# Tc00.1047053508413.68 – Kinetoplastid membrane protein KMP-11, Trypanosoma cruzi [Q4D3A7]

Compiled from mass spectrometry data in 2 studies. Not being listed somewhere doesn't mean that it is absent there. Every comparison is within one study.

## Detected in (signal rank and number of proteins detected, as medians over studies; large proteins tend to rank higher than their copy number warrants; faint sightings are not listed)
• epimastigotes | rank 13 of 7500 (1 study)
• amastigotes | rank 19 of 4700 (1 study)
• trypomastigotes | rank 18 of 3400 (1 study)
• cultured cells | rank 320 of 1900 (1 study)
• cultured cells | rank 710 of 1900 (1 study)